Title: 408572 – Transgelin in Apis mellifera

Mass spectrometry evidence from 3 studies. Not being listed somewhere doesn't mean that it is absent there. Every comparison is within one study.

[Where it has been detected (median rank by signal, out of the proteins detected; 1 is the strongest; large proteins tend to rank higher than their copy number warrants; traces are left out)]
sperm | no. 200 of 3400 (1 study)
venom | no. 300 of 450 (1 study)
whole body | no. 1000 of 1700 (1 study)